# Ahnak AHNAK nucleoprotein, Rattus norvegicus

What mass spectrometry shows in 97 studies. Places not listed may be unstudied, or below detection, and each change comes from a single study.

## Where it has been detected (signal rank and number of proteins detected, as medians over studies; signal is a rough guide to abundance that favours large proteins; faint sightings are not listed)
neurointermediate lobe of pituitary; no. 4 of 7400 (2 studies, 3 to 5)
NR8383 cells; no. 4 of 6000 (1 study)
astrocytes; no. 2 of 2200 (2 studies, 2 to 3)
cardiomyocyte-neuron co-culture; no. 3 of 2500 (1 study)
bone marrow mesenchymal stromal cells; no. 8 of 7300 (1 study)
cardiac fibroblasts; no. 5 of 2800 (1 study)
cardiomyocytes; no. 7 of 4000 (3 studies, 2 to 390)
lung; no. 31 of 7600 (2 studies, 12 to 50)
Sertoli cells; no. 29 of 4400 (1 study)
R28 cells; no. 30 of 4200 (1 study)
biotube graft; no. 19 of 1600 (1 study)
right atrium; no. 47 of 5700 (1 study)
atrial cardiomyocytes; no. 42 of 4400 (1 study)
left atrium; no. 48 of 5600 (1 study)
left ventricle; no. 55 of 5400 (1 study)
skin; no. 22 of 780 (1 study)
C6 cells; no. 23 of 770 (1 study)
colon; no. 36 of 1800 (1 study)
ependymal cells; no. 30 of 1100 (1 study)
PC12 cells; no. 62 of 3700 (2 studies, 34 to 90)
right ventricle; no. 74 of 5300 (1 study)
cultured neuronal cells; no. 99 of 6300 (1 study)
skeletal muscle; no. 80 of 3400 (1 study)
trigeminal ganglion; no. 97 of 4800 (1 study)
prostate; no. 99 of 3900 (1 study)
liver microtissues; no. 50 of 880 (1 study)
ovary; no. 85 of 2400 (1 study)
primitive heart tube; no. 150 of 7100 (1 study)
cochlea; no. 83 of 2000 (1 study)
testis; no. 120 of 4400 (2 studies, 82 to 160)
periodontal ligament; no. 27 of 190 (1 study)
RCS cells; no. 120 of 3400 (1 study)
submandibular gland; no. 150 of 4700 (1 study)
kidney; no. 200 of 6200 (4 studies, 150 to 240)
heart; no. 170 of 3200 (10 studies, middle half 94 to 200)
heart left ventricle; no. 180 of 3300 (5 studies, 8 to 730)
heart primordium; no. 280 of 7200 (1 study)
plantaris muscle; no. 120 of 1100 (1 study)
bronchoalveolar lavage fluid; no. 100 of 470 (1 study)
spinal cord; no. 450 of 6700 (2 studies, 430 to 480)
thymus; no. 410 of 3800 (1 study)
saliva; no. 140 of 360 (1 study)
glomerulus; no. 590 of 6200 (1 study)
frontal cortex; no. 630 of 5800 (2 studies, 560 to 710)
cerebellar white matter; no. 600 of 4900 (1 study)
cerebellum molecular layer; no. 680 of 5100 (1 study)
medial prefrontal cortex; no. 760 of 4500 (1 study)
cerebral cortex; no. 760 of 3900 (1 study)
medial amygdala; no. 1100 of 4500 (1 study)
kidney tubules; no. 1300 of 5900 (1 study)
hippocampus; no. 1100 of 4200 (8 studies, middle half 840 to 1200)
brain; no. 1100 of 3600 (4 studies, 710 to 1400)
spermatids; no. 1300 of 4200 (1 study)
liver; no. 1200 of 3600 (8 studies, middle half 1000 to 1300)
neocortex; no. 1200 of 3300 (1 study)
spermatocytes; no. 1500 of 4300 (1 study)
visual cortex; no. 1000 of 1900 (1 study)
nucleus accumbens; no. 2600 of 5900 (2 studies, 1500 to 3700)
oligodendrocyte precursor cells; no. 2100 of 3400 (1 study)
cortical neurons; no. 2400 of 4700 (1 study)

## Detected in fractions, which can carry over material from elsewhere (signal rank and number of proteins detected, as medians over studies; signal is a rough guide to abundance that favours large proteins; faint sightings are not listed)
L6 myoblasts, membranes; no. 3 of 6200 (1 study)
right ventricle, mitochondria; no. 5 of 2500 (1 study)
cardiomyocytes, membranes and myofilaments; no. 23 of 1500 (1 study)
heart, mitochondria; no. 66 of 790 (1 study)
cultured neuronal cells, culture medium; no. 160 of 2900 (1 study)
outer renal cortex, depleted of abundant proteins; no. 340 of 1500 (1 study)
juxtamedullary renal cortex, depleted of abundant proteins; no. 390 of 1500 (1 study)
frontal cortex, synaptosomes; no. 1000 of 6700 (1 study)

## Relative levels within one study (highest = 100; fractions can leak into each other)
lung 100, skeletal muscle 36, kidney 13, testis 8
kidney 100, testis 66, brain 31, liver 24
tumor cell spheroids 100, angiotumoroids 63, microvascular fragment spheroids 44

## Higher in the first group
MCAO with 7 days reperfusion vs sham, in right cerebral cortex of adult rats: 2.4-fold (n=4)
MCAO with 14 days reperfusion vs sham, in right cerebral cortex of adult rats: 2.5-fold (n=4)
myocardial infarction vs sham operation, 15 days after operation, in heart tissue of rats: 1.6-fold (n=3)
15 days vs day of myocardial infarction, untreated, in heart tissue of rats: 2.3-fold (n=3)
NHE6 knockout vs wild type, in hippocampus of 8.5-month-old male rats: 1.9-fold (n=7)
Tbx18 transduction vs GFP transduction, in neonatal rat ventricular myocytes in culture: 1.6-fold (n=5)
Torin1 vs untreated, wild type, in rat RCS chondrosarcoma cells: 1.5-fold (n=4)
Torin1 vs untreated, Fam134a knockout, in rat RCS chondrosarcoma cells: 1.5-fold (n=4)

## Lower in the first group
1 day of differentiation vs undifferentiated myoblasts, in membrane-enriched fraction of rat L6 myoblast cell line differentiated into myotubes: 1.6-fold (n=3)
7-day myotubes vs undifferentiated myoblasts, in membrane-enriched fraction of rat L6 myoblast cell line differentiated into myotubes: 1.8-fold (n=3)
3D spheroid culture vs 2D monolayer culture, in primary cells from DMBA-induced mammary tumours of female Wistar rats, expanded in culture: 1.6-fold (n=5)

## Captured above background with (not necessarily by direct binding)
AKAP2 immunoprecipitation vs control IgG, in anti-AKAP2 immunoprecipitations from primary rat cardiac fibroblasts: 120-fold (n=3)
biotinylated (+H2O2) vs non-activated (-H2O2) Cavβ2b-APEX2 pull-down, in streptavidin pull-downs from adult rat cardiomyocytes expressing Cavβ2b-V5-APEX2, treated with biotin-phenol: quantified only in with H2O2 (n=3)

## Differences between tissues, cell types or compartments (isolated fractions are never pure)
outer fraction vs inner fraction, in decellularized extracellular matrix from adult Sprague-Dawley rat adrenal cortex: 5.2-fold higher (n=6)
C6 glioma cells vs astrocytes, in Rattus norvegicus: 2.8-fold lower (n=11)
defect callus with scaffold vs contralateral bone, non-diabetic rats, 21 days, in femoral bone tissue of rats: 1.6-fold higher (n=4)
defect callus with scaffold vs contralateral bone, diabetic rats, 21 days, in femoral bone tissue of rats: 2.2-fold higher (n=4)
kidney vs liver, in Rattus norvegicus: 3.8-fold higher (n=3)
tubules vs glomeruli, after ex vivo perifusion, in Rattus norvegicus: 3.1-fold lower (n=3)
lung vs kidney, in Rattus norvegicus: 7.3-fold higher (n=4)
leg muscle vs kidney, in Rattus norvegicus: 3-fold higher (n=4)
testis vs liver, in Rattus norvegicus: 2.8-fold higher (n=3)

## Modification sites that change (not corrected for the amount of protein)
S1032 phosphorylation (A0A0G2JUA5): aripiprazole vs untreated, in differentiated rat L6 myotubes: quantified only in aripiprazole (n=4)
S111 phosphorylation (A0A0G2JUA5): DNP vs untreated, in differentiated rat L6 myotubes: 6.4-fold higher (n=4)
S111 phosphorylation (A0A0G2JUA5): aripiprazole vs untreated, in differentiated rat L6 myotubes: 6.2-fold higher (n=4)
S111 phosphorylation (A0A0G2JUA5): thapsigargin vs untreated, in differentiated rat L6 myotubes: 3.9-fold higher (n=4)
S111 phosphorylation (A0A0G2JUA5): hyperosmotic stress vs untreated, in differentiated rat L6 myotubes: 4.7-fold higher (n=3)
S116 phosphorylation (A0A0G2JUA5): DNP vs untreated, in differentiated rat L6 myotubes: 1.8-fold lower (n=4)
S116 phosphorylation (A0A0G2JUA5): hyperosmotic stress vs untreated, in differentiated rat L6 myotubes: 2.3-fold higher (n=3)
S1191 phosphorylation (A0A0G2JUA5): aripiprazole vs untreated, in differentiated rat L6 myotubes: quantified only in aripiprazole (n=4)
S1272 phosphorylation (A0A0G2JUA5): myocardial hypertrophy and fibrosis model vs control, in rat cardiac cells in an in vitro model of myocardial hypertrophy and fibrosis: 1.8-fold lower (n=3)
S1319 phosphorylation (A0A0G2JUA5): DNP vs untreated, in differentiated rat L6 myotubes: 5.9-fold higher (n=4)
S1319 phosphorylation (A0A0G2JUA5): aripiprazole vs untreated, in differentiated rat L6 myotubes: 4.4-fold higher (n=4)
S136 phosphorylation (A0A0G2JUA5): thapsigargin vs untreated, in differentiated rat L6 myotubes: 2.1-fold higher (n=4)
S136 phosphorylation (A0A0G2JUA5): TPA vs untreated, in differentiated rat L6 myotubes: 3.9-fold higher (n=3)
S136 phosphorylation (A0A0G2JUA5): hyperosmotic stress vs untreated, in differentiated rat L6 myotubes: 1.9-fold higher (n=3)
S178 phosphorylation (A0A0G2JUA5): hyperosmotic stress vs untreated, in differentiated rat L6 myotubes: 6.5-fold higher (n=3)
S1807 phosphorylation (A0A0G2JUA5): thapsigargin vs untreated, in differentiated rat L6 myotubes: 4.7-fold higher (n=4)
S1874 phosphorylation (A0A0G2JUA5): aripiprazole vs untreated, in differentiated rat L6 myotubes: 1.9-fold lower (n=4)
S1874 phosphorylation (A0A0G2JUA5): thapsigargin vs untreated, in differentiated rat L6 myotubes: 12-fold higher (n=4)
S2013 phosphorylation (A0A0G2JUA5): hyperosmotic stress vs untreated, in differentiated rat L6 myotubes: 3.3-fold higher (n=3)
S2050 phosphorylation (A0A0G2JUA5): aripiprazole vs untreated, in differentiated rat L6 myotubes: quantified only in aripiprazole (n=4)
S222 phosphorylation (A0A0G2JUA5): hyperosmotic stress vs untreated, in differentiated rat L6 myotubes: 2.6-fold higher (n=3)
S2333 phosphorylation (A0A0G2JUA5): hyperosmotic stress vs untreated, in differentiated rat L6 myotubes: 2.5-fold higher (n=3)
S2499 phosphorylation (A0A0G2JUA5): aripiprazole vs untreated, in differentiated rat L6 myotubes: 3.2-fold higher (n=4)
S257 phosphorylation (A0A0G2JUA5): thapsigargin vs untreated, in differentiated rat L6 myotubes: quantified only in thapsigargin (n=4)
S2639 phosphorylation (A0A0G2JUA5): thapsigargin vs untreated, in differentiated rat L6 myotubes: 2.1-fold higher (n=4)
S2639 phosphorylation (A0A0G2JUA5): TPA vs untreated, in differentiated rat L6 myotubes: 13-fold higher (n=3)
S2639 phosphorylation (A0A0G2JUA5): hyperosmotic stress vs untreated, in differentiated rat L6 myotubes: 4.2-fold higher (n=3)
S2641 phosphorylation (A0A0G2JUA5): TPA vs untreated, in differentiated rat L6 myotubes: 5.8-fold higher (n=3)
S4002 phosphorylation (A0A0G2JUA5): myocardial hypertrophy and fibrosis model vs control, in rat cardiac cells in an in vitro model of myocardial hypertrophy and fibrosis: 1.7-fold lower (n=3)
S4002 phosphorylation (A0A0G2JUA5): hyperosmotic stress vs untreated, in differentiated rat L6 myotubes: 4.7-fold higher (n=3)
S4092 phosphorylation (A0A0G2JUA5): myocardial hypertrophy and fibrosis model vs control, in rat cardiac cells in an in vitro model of myocardial hypertrophy and fibrosis: 1.6-fold lower (n=3)
S4094 phosphorylation (A0A0G2JUA5): myocardial hypertrophy and fibrosis model vs control, in rat cardiac cells in an in vitro model of myocardial hypertrophy and fibrosis: 2-fold lower (n=3)
S4442 phosphorylation (A0A0G2JUA5): DNP vs untreated, in differentiated rat L6 myotubes: quantified only in DNP (n=4)
S4442 phosphorylation (A0A0G2JUA5): aripiprazole vs untreated, in differentiated rat L6 myotubes: quantified only in aripiprazole (n=4)
S4480 phosphorylation (A0A0G2JUA5): myocardial hypertrophy and fibrosis model vs control, in rat cardiac cells in an in vitro model of myocardial hypertrophy and fibrosis: 1.8-fold lower (n=3)
S4651 phosphorylation (A0A0G2JUA5): thapsigargin vs untreated, in differentiated rat L6 myotubes: 2-fold lower (n=4)
S4684 phosphorylation (A0A0G2JUA5): cyclosporine A (3 weeks) vs saline vehicle, in kidney of Wistar rats: 1.4-fold higher (n=4)
S4684 phosphorylation (A0A0G2JUA5): hyperosmotic stress vs untreated, in differentiated rat L6 myotubes: 3-fold higher (n=3)
S4762 phosphorylation (A0A0G2JUA5): insulin vs basal, calorie restricted, in epitrochlearis muscle of 22-month-old female rats: quantified only in female CR insulin (n=7)
S4893 phosphorylation (A0A0G2JUA5): thapsigargin vs untreated, in differentiated rat L6 myotubes: 3-fold lower (n=4)
S4893 phosphorylation (A0A0G2JUA5): hyperosmotic stress vs untreated, in differentiated rat L6 myotubes: 2.1-fold lower (n=3)
S4943 phosphorylation (A0A0G2JUA5): aripiprazole vs untreated, in differentiated rat L6 myotubes: 2.5-fold higher (n=4)
S4943 phosphorylation (A0A0G2JUA5): hyperosmotic stress vs untreated, in differentiated rat L6 myotubes: 1.6-fold higher (n=3)
S4960 phosphorylation (A0A0G2JUA5): cyclosporine A (3 days) vs saline vehicle, in kidney of Wistar rats: 2.1-fold higher (n=4)
S4960 phosphorylation (A0A0G2JUA5): cyclosporine A (3 weeks) vs saline vehicle, in kidney of Wistar rats: 2.1-fold higher (n=4)
S4960 phosphorylation (A0A0G2JUA5): hyperosmotic stress vs untreated, in differentiated rat L6 myotubes: 9.2-fold higher (n=3)
S4992 phosphorylation (A0A0G2JUA5): hyperosmotic stress vs untreated, in differentiated rat L6 myotubes: 3.4-fold higher (n=3)
S5010 phosphorylation (A0A0G2JUA5): hyperosmotic stress vs untreated, in differentiated rat L6 myotubes: 1.7-fold lower (n=3)
S5081 phosphorylation (A0A0G2JUA5): aripiprazole vs untreated, in differentiated rat L6 myotubes: quantified only in aripiprazole (n=4)
S5097 phosphorylation (A0A0G2JUA5): DNP vs untreated, in differentiated rat L6 myotubes: quantified only in DNP (n=4)
S5097 phosphorylation (A0A0G2JUA5): aripiprazole vs untreated, in differentiated rat L6 myotubes: quantified only in aripiprazole (n=4)
S5109 phosphorylation (A0A0G2JUA5): myocardial hypertrophy and fibrosis model vs control, in rat cardiac cells in an in vitro model of myocardial hypertrophy and fibrosis: 1.7-fold lower (n=3)
S5119 phosphorylation (A0A0G2JUA5): hyperosmotic stress vs untreated, in differentiated rat L6 myotubes: 11-fold higher (n=3)
S5171 phosphorylation (A0A0G2JUA5): aripiprazole vs untreated, in differentiated rat L6 myotubes: quantified only in aripiprazole (n=4)
S5172 phosphorylation (A0A0G2JUA5): TPA vs untreated, in differentiated rat L6 myotubes: 6.2-fold higher (n=3)
S5172 phosphorylation (A0A0G2JUA5): hyperosmotic stress vs untreated, in differentiated rat L6 myotubes: 2.1-fold higher (n=3)
S5302 phosphorylation (A0A0G2JUA5): TPA vs untreated, in differentiated rat L6 myotubes: 2.3-fold higher (n=3)
S5306 phosphorylation (A0A0G2JUA5): DNP vs untreated, in differentiated rat L6 myotubes: 1.5-fold lower (n=4)
S5306 phosphorylation (A0A0G2JUA5): hyperosmotic stress vs untreated, in differentiated rat L6 myotubes: 3.3-fold lower (n=3)
S5313 phosphorylation (A0A0G2JUA5): hyperosmotic stress vs untreated, in differentiated rat L6 myotubes: 13-fold lower (n=3)
S5316 phosphorylation (A0A0G2JUA5): hyperosmotic stress vs untreated, in differentiated rat L6 myotubes: 1.9-fold lower (n=3)
S5347 phosphorylation (A0A0G2JUA5): TPA vs untreated, in differentiated rat L6 myotubes: 12-fold higher (n=3)
S5357 phosphorylation (A0A0G2JUA5): DNP vs untreated, in differentiated rat L6 myotubes: 2.4-fold lower (n=4)
S5390 phosphorylation (A0A0G2JUA5): TPA vs untreated, in differentiated rat L6 myotubes: 28-fold higher (n=3)
S5390 phosphorylation (A0A0G2JUA5): hyperosmotic stress vs untreated, in differentiated rat L6 myotubes: 5.3-fold higher (n=3)
S5411 phosphorylation (A0A0G2JUA5): hyperosmotic stress vs untreated, in differentiated rat L6 myotubes: 3.8-fold lower (n=3)
S5414 phosphorylation (A0A0G2JUA5): hyperosmotic stress vs untreated, in differentiated rat L6 myotubes: 2.9-fold lower (n=3)
S5417 phosphorylation (A0A0G2JUA5): hyperosmotic stress vs untreated, in differentiated rat L6 myotubes: 2.2-fold lower (n=3)
S5424 phosphorylation (A0A0G2JUA5): aripiprazole vs untreated, in differentiated rat L6 myotubes: 3.8-fold higher (n=4)
S572 phosphorylation (A0A0G2JUA5): aripiprazole vs untreated, in differentiated rat L6 myotubes: quantified only in aripiprazole (n=4)
S889 phosphorylation (A0A0G2JUA5): DNP vs untreated, in differentiated rat L6 myotubes: 2-fold lower (n=4)
S94 phosphorylation (A0A0G2JUA5): myocardial hypertrophy and fibrosis model vs control, in rat cardiac cells in an in vitro model of myocardial hypertrophy and fibrosis: 1.5-fold higher (n=3)
T4136 phosphorylation (A0A0G2JUA5): myocardial hypertrophy and fibrosis model vs control, in rat cardiac cells in an in vitro model of myocardial hypertrophy and fibrosis: 2.3-fold lower (n=3)
T424 phosphorylation (A0A0G2JUA5): hyperosmotic stress vs untreated, in differentiated rat L6 myotubes: 2.3-fold higher (n=3)
T4963 phosphorylation (A0A0G2JUA5): hyperosmotic stress vs untreated, in differentiated rat L6 myotubes: 8-fold higher (n=3)
T5012 phosphorylation (A0A0G2JUA5): aripiprazole vs untreated, in differentiated rat L6 myotubes: quantified only in aripiprazole (n=4)
T5361 phosphorylation (A0A0G2JUA5): DNP vs untreated, in differentiated rat L6 myotubes: 2.4-fold lower (n=4)
T5365 phosphorylation (A0A0G2JUA5): hyperosmotic stress vs untreated, in differentiated rat L6 myotubes: 2.8-fold lower (n=3)
T5384 phosphorylation (A0A0G2JUA5): TPA vs untreated, in differentiated rat L6 myotubes: 2.9-fold higher (n=3)
Y5396 phosphorylation (A0A0G2JUA5): myocardial hypertrophy and fibrosis model vs control, in rat cardiac cells in an in vitro model of myocardial hypertrophy and fibrosis: 1.6-fold lower (n=3)